== Immunoglobulin kappa variable 10-96 (Igkv10-96) in Mus musculus ==

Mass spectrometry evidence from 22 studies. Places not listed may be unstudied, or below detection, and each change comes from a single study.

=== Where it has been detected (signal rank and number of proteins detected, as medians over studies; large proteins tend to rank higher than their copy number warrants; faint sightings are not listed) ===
cerebrospinal fluid	#270 of 1900 (2 studies, 36 to 510)
cecal submucosal edema	#450 of 2100 (1 study)
intestinal crypts	#830 of 4100 (1 study)
intestinal epithelial cells	#1300 of 7300 (1 study)
intestine	#1600 of 7800 (2 studies, 960 to 2200)
tibialis anterior muscle	#1300 of 2800 (1 study)
adipose tissue	#2000 of 6500 (1 study)
thoracic aorta	#2400 of 7900 (1 study)
forearm bone	#2500 of 6400 (1 study)
kidney	#2900 of 7900 (3 studies, 1900 to 5400)
soleus muscle	#2600 of 5100 (2 studies, 2400 to 2800)
small intestine epithelium	#2600 of 4900 (1 study)
calvaria	#2500 of 4600 (1 study)
stomach	#3500 of 8000 (2 studies, 1900 to 5100)
hippocampus	#3700 of 6800 (2 studies, 3400 to 4000)
testis	#5000 of 7200 (1 study)

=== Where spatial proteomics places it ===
nucleus	liver

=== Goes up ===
spleen of C57BL/6J mice; 4 weeks vs 1 week of age: 2.7x (n=10)

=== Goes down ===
whole aorta of Srf-floxed mice treated with tamoxifen; smooth muscle Srf knockout vs Cre-negative control: 2.1x (n=6)
kidney of C57BL/6J mice; 4 weeks vs 1 week of age: quantified only in 1 week (n=10)
liver of mice fed a choline-deficient, L-amino acid-defined, high-fat diet; CGI-58 ASO vs control ASO, both on CDAHFD: 2.3x (n=6)

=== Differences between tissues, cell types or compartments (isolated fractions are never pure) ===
Mus musculus nuclear extract; kidney vs liver, ZT4: 4.2x higher (n=3)